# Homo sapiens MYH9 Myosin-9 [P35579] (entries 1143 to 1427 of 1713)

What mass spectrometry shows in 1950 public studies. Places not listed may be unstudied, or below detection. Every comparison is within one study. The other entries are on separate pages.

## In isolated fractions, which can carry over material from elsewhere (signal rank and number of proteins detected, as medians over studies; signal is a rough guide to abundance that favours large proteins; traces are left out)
- cerebral cortex, synaptoneurosomes: no. 100 of 5400 (1 study)
- H1703 cells, culture medium: no. 47 of 1100 (1 study)
- lung, soluble fraction: no. 68 of 2300 (1 study)
- aorta, whole extract: no. 50 of 1200 (1 study)
- breast adipose tissue, extracellular vesicles: no. 68 of 2300 (1 study)
- atherosclerotic plaque, culture medium: no. 31 of 470 (1 study)
- 16HBE14o- cells, microvesicles (Homo sapiens with Mycobacteroides abscessus): no. 99 of 4500 (1 study)
- liver, microsomes: no. 93 of 3800 (1 study)
- platelets, extracellular vesicles: no. 36 of 570 (2 studies, 23 to 49)
- anterior tibialis tendon, interfascicular matrix: no. 16 of 110 (1 study)
- prostate cancer cells, culture medium: no. 92 of 3600 (2 studies, 81 to 100)
- MIA PaCa-2 cells, membranes: no. 73 of 2300 (1 study)
- dermis, guanidine-extractable matrix: no. 18 of 140 (1 study)
- kidney organoids, cellular fraction: no. 100 of 4100 (1 study)
- ARPE-19 cells, early endosomes: no. 79 of 2600 (1 study)
- intestinal organoids, culture medium: no. 15 of 92 (1 study)
- BEAS-2B cells, cytoplasm: no. 97 of 3800 (1 study)
- HEK293T cells, polyG inclusions: no. 36 of 520 (1 study)
- H2228 cells, culture medium: no. 59 of 1300 (1 study)
- RPE-1 cells, culture medium: no. 27 of 270 (2 studies, 15 to 39)
- MIA PaCa-2 cells, culture medium: no. 83 of 2500 (3 studies, 74 to 180)
- N/TERT keratinocytes, cell surface: no. 90 of 2800 (1 study)
- HEK293 cells, chromatin: no. 110 of 4500 (1 study)
- H1650 cells, culture medium: no. 46 of 730 (1 study)
- pancreatic ductal adenocarcinoma cells, secretome: no. 95 of 3100 (1 study)
- H1299 cells, nuclear inclusions: no. 99 of 3300 (1 study)
- skin fibroblasts, extracellular vesicles: no. 39 of 520 (1 study)
- red blood cells, membranes: no. 57 of 1100 (1 study)
- prefrontal cortex, small extracellular vesicles: no. 39 of 510 (1 study)
- virions (Zaire ebolavirus with Homo sapiens): no. 100 of 3300 (1 study)
- H3255 cells, culture medium: no. 52 of 840 (1 study)
- fallopian tube, extracellular matrix-enriched fraction: no. 20 of 120 (1 study)
- H69AR cells, membranes: no. 52 of 830 (1 study)
- coronary artery endothelial cells, nucleus: no. 62 of 1200 (1 study)
- keratinocytes, culture medium: no. 68 of 1400 (2 studies, 57 to 79)
- bone marrow mesenchymal stromal cells, culture medium: no. 81 of 1900 (1 study)
- C91/PL cells, virions (Homo sapiens with Human T-lymphotropic virus 1): no. 84 of 2100 (1 study)
- RL95-2 cells, extracellular vesicles: no. 70 of 1400 (1 study)
- BLaER1 cells, chromatin: no. 130 of 4800 (1 study)
- CD14+ monocytes, cell surface: no. 42 of 500 (1 study)
- MCF-7 cells, extracellular vesicles: no. 88 of 2000 (4 studies, 17 to 390)
- blood serum, peptide fraction: no. 23 of 140 (1 study)
- endometrial tumor, extracellular vesicles: no. 59 of 900 (1 study)
- stromal vascular fraction, extracellular vesicles: no. 39 of 390 (1 study)
- adipocytes, extracellular vesicles: no. 60 of 920 (1 study)
- SHEP21N cells, membranes: no. 110 of 3200 (1 study)
- RKO cells, culture medium: no. 95 of 2200 (1 study)
- aorta, heparin cation exchange peak: no. 90 of 1900 (1 study)
- HCC4018 cells, culture medium: no. 80 of 1500 (1 study)
- A549 cells, early endosomes (Homo sapiens with Influenza A virus): no. 180 of 7400 (1 study)
- HBEC3-KT cells, culture medium: no. 45 of 460 (1 study)
- fibroblasts, mitochondria-enriched membranes: no. 120 of 3100 (1 study)
- brain tumor, extracellular matrix: no. 39 of 340 (1 study)
- platelet releasate, secreted proteins: no. 28 of 170 (1 study)
- HEK293 cells, cytosol: no. 100 of 2200 (2 studies, 75 to 130)
- glomerulus, cellular fraction: no. 100 of 2300 (1 study)
- NCI-H358 tumoroids, extracellular matrix extract: no. 110 of 2500 (1 study)
- blood plasma, extracellular vesicles: no. 63 of 830 (11 studies, middle half 33 to 150)
- NCI-H2081 cells, culture medium: no. 83 of 1400 (1 study)
- HEK293T cells, culture medium: no. 89 of 1600 (1 study)
- cingulate gyrus, sarkosyl-insoluble fraction: no. 76 of 1100 (1 study)
- fibroblasts, culture medium: no. 72 of 970 (2 studies, 19 to 120)
- NALM-6 cells, SMA-resistant membranes: no. 56 of 580 (1 study)
- HEK293T cells, lysosomes: no. 120 of 2700 (1 study)
- white matter, extracellular vesicles: no. 140 of 3500 (1 study)
- AMO-1 cells, cell surface: no. 120 of 2600 (3 studies, 110 to 210)
- AC16 cells, extracellular vesicles: no. 110 of 2000 (1 study)
- T-47D cells, extracellular vesicles: no. 62 of 690 (1 study)
- Achilles tendon, interfascicular matrix: no. 23 of 95 (1 study)
- H522 cells, culture medium: no. 84 of 1300 (1 study)
- monocyte-derived macrophages, culture medium: no. 73 of 930 (1 study)
- HEK293 cells, mitochondria: no. 140 of 3100 (6 studies, 29 to 400)
- MIHA cells, extracellular vesicles: no. 100 of 1800 (1 study)
- HaCaT cells, cell surface: no. 82 of 1100 (1 study)
- urine, extracellular vesicles: no. 80 of 1000 (4 studies, 38 to 220)
- MCF7 cells, cytosol: no. 72 of 810 (1 study)
- cardiac progenitor cells, extracellular vesicles: no. 80 of 960 (2 studies, 59 to 100)
- pancreatic stellate cells, culture medium: no. 120 of 2100 (1 study)
- HEK293T cells, virus-like particles: no. 32 of 150 (1 study)
- brain, sarkosyl-insoluble fraction: no. 130 of 2500 (1 study)
- spinal microtissues, culture medium: no. 76 of 830 (1 study)
- HaCaT cells, culture medium: no. 92 of 1200 (2 studies, 28 to 160)
- MDA-MB-231 cells, extracellular vesicles: no. 100 of 1500 (8 studies, middle half 56 to 130)
- lung, insoluble fraction: no. 99 of 1400 (1 study)
- HEK293T cells, extracellular vesicles: no. 130 of 2300 (4 studies, 10 to 160)
- T cells, extracellular vesicles: no. 64 of 560 (1 study)
- K562 cells, lysosomes: no. 170 of 3700 (1 study)
- mesenchymal progenitors, culture medium: no. 38 of 190 (1 study)
- mammary epithelial cells, ribosomes: no. 83 of 880 (1 study)
- NCCIT cells, membranes: no. 160 of 3400 (1 study)
- IMR-90 cells, culture medium: no. 48 of 270 (1 study)
- THP-1 macrophages, culture medium: no. 100 of 1200 (3 studies, 94 to 270)
- lung, extracellular matrix: no. 52 of 320 (1 study)
- pancreatic stellate cells, cell surface: no. 120 of 1800 (1 study)
- aorta, anion exchange late peak: no. 100 of 1200 (1 study)
- fibroblasts, virions (human cytomegalovirus with Homo sapiens): no. 61 of 400 (1 study)
- bone marrow mesenchymal stem cells, culture medium: no. 86 of 760 (2 studies, 25 to 150)
- cerebral cortex, insoluble fraction: no. 110 of 1200 (1 study)
- HCT116 cells, mitochondria: no. 140 of 1900 (2 studies, 83 to 190)
- THP-1 cells, cell surface: no. 74 of 540 (1 study)
- HEK293F cells, cytosol: no. 170 of 2900 (1 study)
- iPSC-derived motor neurons, synaptosomes: no. 180 of 3300 (1 study)
- hippocampus, RIPA buffer extract: no. 210 of 4200 (1 study)
- HEK293F cells, cytoplasm: no. 240 of 5700 (1 study)
- frontal cortex, sarkosyl-insoluble fraction: no. 86 of 720 (1 study)
- prefrontal cortex, large extracellular vesicles: no. 110 of 1100 (1 study)
- MRC-5 cells, extracellular vesicles: no. 96 of 860 (2 studies, 50 to 140)
- U2OS cells, nucleus: no. 180 of 3100 (1 study)
- BxPC-3 cells, extracellular vesicles: no. 200 of 3600 (2 studies, 120 to 290)
- induced pluripotent stem cells, culture medium: no. 130 of 1600 (1 study)
- HAP1 cells, nucleus: no. 160 of 2400 (1 study)
- U2OS cells, mitochondria-enriched membranes: no. 210 of 3900 (1 study)
- middle frontal gyrus, membranes: no. 140 of 1700 (1 study)
- IGR37 cells, insoluble secretome fraction: no. 70 of 420 (1 study)
- SUIT-2 cells, culture medium: no. 150 of 1900 (1 study)
- OVCAR-8 cells, cell surface: no. 120 of 1300 (1 study)
- H1975 cells, culture medium: no. 100 of 920 (2 studies, 100 to 110)
- dermal fibroblasts, culture medium: no. 130 of 1500 (2 studies, 83 to 190)
- kidney machine perfusate, depleted of abundant proteins: no. 86 of 600 (1 study)
- PANC-1 cells, culture medium: no. 140 of 1600 (3 studies, 18 to 230)
- SK-MEL-147 cells, extracellular vesicles: no. 80 of 500 (1 study)
- A549 cells, cytosol: no. 52 of 210 (1 study)
- Huh7 cells, culture medium: no. 140 of 1400 (1 study)
- skin, amyloid fibril extract: no. 160 of 1900 (1 study)
- ASC52telo cells, extracellular vesicles: no. 220 of 3700 (1 study)
- A549 cells, late endosomes (Homo sapiens with Influenza A virus): no. 310 of 7200 (1 study)
- HCC4011 cells, culture medium: no. 110 of 850 (1 study)
- SW1573 cells, culture medium: no. 120 of 970 (1 study)
- rhabdomyosarcoma cells, membranes: no. 250 of 4500 (1 study)
- amniotic mesenchymal stem cells, culture medium: no. 120 of 970 (1 study)
- adipose-derived mesenchymal stromal cells, culture medium: no. 110 of 870 (4 studies, 59 to 220)
- AGS cells, extracellular vesicles (Homo sapiens with Helicobacter pylori): no. 150 of 1600 (1 study)
- engineered vascular tissue, soluble extract: no. 350 of 8100 (1 study)
- Capan-2 cells, culture medium: no. 92 of 560 (1 study)
- DOK cells, migrasomes: no. 190 of 2300 (1 study)
- HFFF-TERT fibroblasts, cell surface: no. 170 of 1900 (2 studies, 24 to 310)
- HCT116 cells, culture medium: no. 190 of 2500 (1 study)
- NBL-S cells, plasma membrane: no. 280 of 4800 (1 study)
- MDA-MB-231 cells, membranes: no. 260 of 4300 (1 study)
- tumoroids, culture medium: no. 110 of 760 (1 study)
- AGS cells, extracellular vesicles: no. 150 of 1400 (1 study)
- A431 cells, culture medium: no. 140 of 1100 (1 study)
- pancreatic cells, culture medium: no. 77 of 370 (1 study)
- A549 cells, culture medium: no. 220 of 2900 (2 studies, 100 to 330)
- C-33 A cells, cytoplasm: no. 190 of 2300 (1 study)
- K562 cells, SMA-resistant membranes: no. 110 of 710 (1 study)
- HEK293F cells, nucleus: no. 290 of 5100 (1 study)
- HCC4006 cells, culture medium: no. 120 of 850 (1 study)
- adipocytes, culture medium: no. 160 of 1600 (1 study)
- apoptotic bodies, extracellular vesicles: no. 200 of 2200 (1 study)
- Huh7 cells, polysomes (Homo sapiens with Dengue virus): no. 120 of 880 (1 study)
- cerebellum, extracellular matrix: no. 84 of 390 (1 study)
- MDA-MB-231 cells, perchloric acid-soluble fraction: no. 100 of 540 (1 study)
- T98G cells, culture medium: no. 91 of 450 (1 study)
- BxPC-3 cells, extracellular vesicles (Homo sapiens with Rattus norvegicus): no. 130 of 960 (1 study)
- HEK293 cells, culture medium: no. 220 of 2500 (1 study)
- LN-18 cells, culture medium: no. 100 of 510 (1 study)
- KBM-7 cells, chromatin: no. 250 of 3200 (1 study)
- HEK293 cells, nucleoplasm: no. 260 of 3400 (1 study)
- angular gyrus, Sarkosyl-soluble fraction: no. 280 of 4000 (1 study)
- blood plasma, depleted of abundant proteins: no. 190 of 1600 (9 studies, middle half 97 to 290)
- salivary pellicle, 3-min pellicle: no. 98 of 440 (1 study)
- Caco-2 cells, culture medium: no. 210 of 2000 (1 study)
- fibroblasts, ribosomes: no. 97 of 380 (1 study)
- aorta, anion exchange early peak: no. 170 of 1200 (1 study)
- SK-OV-3 cells, extracellular vesicles: no. 170 of 1200 (1 study)
- blood plasma, extracellular vesicles (Homo sapiens with Leishmania infantum): no. 87 of 300 (1 study)
- MCF10A cells, extracellular vesicles: no. 150 of 820 (4 studies, 100 to 200)
- LS1034 cells, culture medium: no. 400 of 5700 (1 study)
- mesenchymal stromal cells, extracellular vesicles: no. 240 of 2200 (1 study)
- adipose-derived stem cells, culture medium: no. 140 of 700 (1 study)
- prefrontal cortex, extracellular matrix: no. 98 of 350 (1 study)
- lung adenocarcinoma cell lines, membranes: no. 250 of 2200 (1 study)
- frontal cortex, extracellular matrix: no. 160 of 900 (1 study)
- SU-DHL-5 cells, chromatin: no. 320 of 3400 (1 study)
- A3.01 cells, extracellular vesicles: no. 150 of 770 (1 study)
- amniotic epithelial cells, culture medium: no. 160 of 890 (1 study)
- hippocampus, extracellular matrix: no. 120 of 500 (1 study)
- MT-2 cells, extracellular vesicles (Homo sapiens with human T-lymphotropic virus 1): no. 130 of 570 (1 study)
- ARPE-19 cells, late endosomes: no. 270 of 2400 (1 study)
- adipocytes, mitochondria: no. 260 of 2000 (1 study)
- JEG-3 cells, extracellular vesicles: no. 230 of 1600 (1 study)
- HEK293 cells, extracellular vesicles: no. 160 of 770 (1 study)
- cerebrospinal fluid, extracellular vesicles: no. 130 of 470 (1 study)
- Man-13 embryonic stem cells, culture medium: no. 290 of 2300 (1 study)
- THP-1 cells, culture medium: no. 280 of 2000 (1 study)
- MDA-MB-231 cells, cell surface: no. 130 of 450 (1 study)
- neuroblastoma xenograft, plasma membrane: no. 410 of 4300 (1 study)
- articular cartilage explants, culture medium: no. 140 of 460 (1 study)
- osteochondral explant culture medium, culture medium: no. 130 of 450 (1 study)
- frontal cortex, high-speed pellet: no. 210 of 1100 (1 study)
- breast cancer cell lines, culture medium: no. 240 of 1500 (1 study)
- JEG-3 cells, extracellular vesicles (Homo sapiens with Zika virus): no. 260 of 1600 (1 study)
- subventricular zone, extracellular matrix: no. 170 of 700 (1 study)
- ARPE-19 cells, extracellular vesicles: no. 270 of 1700 (1 study)
- NB-EBC1 cells, plasma membrane: no. 470 of 5000 (1 study)
- HPDE6-C7 cells, cell-derived extracellular matrix: no. 160 of 570 (1 study)
- HepaRG cells, culture medium: no. 170 of 640 (1 study)
- parietal cortex, extracellular matrix: no. 160 of 590 (1 study)
- SH-SY5Y cells, mitochondria: no. 370 of 3000 (1 study)
- cerebral organoids, extracellular vesicles: no. 240 of 1300 (1 study)
- HEK293 cells, exported nanoparticle-condensate complexes: no. 340 of 2500 (1 study)
- blood serum, depleted of abundant proteins: no. 230 of 1100 (3 studies, 120 to 360)
- HAP1 cells, mitochondria: no. 370 of 2700 (1 study)
- amniotic fluid, depleted of abundant proteins (Homo sapiens with Human cytomegalovirus): no. 220 of 960 (1 study)
- NLF cells, plasma membrane: no. 470 of 4300 (1 study)
- OMM2.5 cells, extracellular vesicles: no. 290 of 1600 (1 study)
- 16HBE14o- cells, extracellular vesicles: no. 210 of 830 (1 study)
- U2OS cells, chromatin: no. 440 of 3600 (2 studies, 390 to 500)
- 1411H cells, culture medium: no. 230 of 990 (1 study)
- MHCC97L cells, culture medium: no. 240 of 1100 (1 study)
- spinal cord, insoluble fraction: no. 200 of 690 (1 study)
- hippocampus, lysis buffer extract: no. 510 of 4300 (1 study)
- ascites, extracellular vesicles: no. 320 of 1600 (2 studies, 120 to 520)
- blood, depleted of abundant proteins: no. 260 of 1100 (1 study)
- HEK293F cells, microsomes: no. 480 of 3500 (1 study)
- amniotic fluid, extracellular vesicles: no. 470 of 3400 (3 studies, 200 to 540)
- fetal cortex cerebroids, cellular CHAPS-soluble fraction: no. 420 of 2700 (1 study)
- umbilical vein endothelial cells, mitochondria (Homo sapiens with Acinetobacter baumannii): no. 410 of 2600 (1 study)
- MCF7 cells, nucleus: no. 260 of 980 (1 study)
- SK-N-AS cells, plasma membrane: no. 550 of 4400 (1 study)
- skeletal muscle, mitochondria-enriched fraction: no. 300 of 1100 (1 study)
- SK-N-BE(2)-C cells, plasma membrane: no. 650 of 4900 (1 study)
- SH-SY5Y cells, extracellular neuromelanin-like granules: no. 400 of 1900 (1 study)
- frontal cortex, aggregate-depleted supernatant: no. 370 of 1500 (1 study)
- K562 cells, mitochondria: no. 560 of 3100 (1 study)
- retina, RIPA buffer extract: no. 680 of 4600 (1 study)
- retina, lysis buffer extract: no. 700 of 4400 (1 study)
- brain white matter, myelin: no. 740 of 4600 (1 study)
- SH-SY5Y cells, plasma membrane: no. 740 of 4600 (1 study)
- HEK293T cells, mitochondria: no. 580 of 2700 (2 studies, 560 to 600)
- SiHa cells, cytoplasm: no. 530 of 2200 (1 study)
- HD-MB03 cells, nucleus: no. 540 of 2200 (1 study)
- colorectal cancer organoids, culture medium: no. 730 of 3700 (1 study)
- SW480 cells, culture medium: no. 880 of 5100 (1 study)
- induced pluripotent stem cells, mitochondria-enriched membranes: no. 760 of 3300 (1 study)
- HEK293 cells, polysome fractions 11-20: no. 680 of 2300 (1 study)
- NGP cells, plasma membrane: no. 1200 of 5500 (1 study)
- IMR-5 cells, plasma membrane: no. 1300 of 4500 (1 study)
- IMR-90 cells, soluble fraction: no. 1700 of 7100 (1 study)

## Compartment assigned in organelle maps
- cytosol: U2OS cells, NCI-H1568 cells, NCI-H1975 cells, NCI-H2009 cells, NCI-H727 cells, iNeurons, A549 cells
- lysosome (UniProt gives cytoplasm and cytoskeleton): MRC-5 cells, fibroblasts

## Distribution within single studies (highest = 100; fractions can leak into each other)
- kidney cancer cell lines 100, thyroid cancer cells 91, pleura cancer cell lines 57, central nervous system cancer cell lines 50, down to autonomic ganglia cancer cell lines 15
- hCMEC/D3 cells plasma membrane 100, hCMEC/D3 cells crude membranes 93, HBMEC/ciB cells crude membranes 53, HBMEC/ciB cells plasma membrane 49
- HCC1143 cells 100, BT-20 cells 81, SUM149PT cells 51, HCC38 cells 47, down to MDA-MB-157 cells 19
- SUM185PE cells 100, MDA-MB-453 cells 54, MDA-MB-231 cells 51, HCC1599 cells 51, down to HCC2157 cells 25
- HPNE cells 100, BxPC-3 cells 51, PANC-1 cells 29
- neural progenitor cells 100, induced pluripotent stem cells 94, cortical neurons 41
- hepatic stellate cells 100, Kupffer cells 44, liver sinusoidal endothelial cells 33, hepatocytes 24
- foreskin fibroblasts 100, embryoid bodies 31, induced pluripotent stem cells 21
- foreskin fibroblasts 100, embryoid bodies 49, embryonic stem cells 34
- foreskin fibroblasts 100, embryoid bodies 63, embryonic stem cells 36
- TOM-1 cells cell surface 100, BV-173 cells cell surface 83, SUP-B15 cells cell surface 68, SEM cells cell surface 53, down to BEL-1 cells cell surface 27
- dermal fibroblasts extracellular vesicles 100, adipose-derived mesenchymal stromal cells extracellular vesicles 87, dermal fibroblasts culture medium 37, adipose-derived mesenchymal stromal cells culture medium 17
- NB4 cells 100, MM1 cells 99, THP-1 cells 94, MOLM-13 cells 88, down to MM6 cells 32
- RPMI-7951 cells 100, G-361 cells 40, SK-MEL-3 cells 30, SK-MEL-1 cells 26, down to SH-4 cells 12
- TALL-104 cells 100, CCRF-HSB-2 cells 80, MHH-CALL-4 cells 73, SUP-B15 cells 71, down to HPB-ALL cells 31
- MDA-MB-453 cells extracellular vesicles 100, MDA-MB-231 cells extracellular vesicles 82, ZR-75 cells extracellular vesicles 62, MCF7 cells extracellular vesicles 22
- SU.86.86 cells 100, TT cells 52, COR-L24 cells 47, KYSE-270 cells 37
- Hs 766T cells 100, PL45 cells 68, AsPC-1 cells 61, MIA PaCa-2 cells 26
- foreskin fibroblasts 100, embryonic stem cells 30, 2102Ep cells 24
- HFE cells 100, NUGC cells 29, MKN cells 26
- iPSC-derived endothelial cells 100, HUVEC 96, induced pluripotent stem cells 10
- fractions of trophectoderm stem cells: nanovesicles 100, whole 43, extracellular vesicles 18
- CAL-33 cells 100, Jurkat cells 71, SK-N-AS cells 42, HEK293T cells 32
- stromal vascular fraction 100, white adipose tissue 60, adipocytes 22
- RPE1 cells 100, U2OS cells 51, HCT116 cells 24, HEK293T cells 14
- SNU-387 cells 100, HLF cells 67, SNU-182 cells 48, PH5CH hepatocytes 39, down to Hep3B cells 1
- NCI-H1975 cells 100, LPS141 cells 96, SK-MEL-147 cells 95, BLM cells 88, down to K562 cells 15
- cancer-associated fibroblasts culture medium 100, colorectal cancer cell lines culture medium 62, lung cancer cell lines culture medium 56, pancreatic cancer cell lines culture medium 54
- HPAC cells 100, SW1990 cells 86, Panc 10.05 cells 54, PANC-1 cells 52, down to MIA PaCa-2 cells 22
- GAMG cells 100, U2OS cells 63, A549 cells 63, Jurkat cells 48, down to HepG2 cells 10
- SNU-387 cells 100, HLF cells 67, SNU-182 cells 48, Huh-6 cells 38, down to Hep3B cells 1
- NCI-H1975 cells culture medium 100, NCI-H23 cells culture medium 47, NCI-H1437 cells culture medium 47
- GIN31 cells 100, astrocytes 56, GIN8 cells 50, GIN28 cells 35
- pancreatic stellate cells 100, PANC-1 and stellate cell co-culture 43, PANC-1 cells 27
- KURAMOCHI cells 100, SK-OV-3 cells 97, JHOC-5 cells 83, CaOV3 cells 47, down to A2780 cells 10
- bone marrow reticulocytes 100, red blood cells 25, reticulocytes 23
- NOMO-1 cells 100, MOLM-16 cells 63, K562 cells 36
- fractions of HEK293T cells: whole 100, microsomes 66, REEP5-positive ER membrane vesicles 42
- fractions of aorta: whole extract 100, anion exchange late peak 20, anion exchange early peak 14
- fractions of MDA-MB-231 cells: motile vesicles 100, blebbisomes 90, large extracellular vesicles 47, small extracellular vesicles 33

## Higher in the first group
- PeS-9 (4 µM, 48 h) vs DMSO vehicle, in human 22Rv1 prostate cancer cells: 2-fold (n=3)
- SARS-CoV-2 infection (24 h) vs uninfected, in human A549-ACE2 cells: 1.7-fold (n=2)
- doxycycline-induced EWSR1-FLI1 knockdown vs untreated, in human A673 Ewing sarcoma cells with doxycycline-inducible EWSR1-FLI1 shRNA: 1.7-fold (n=3)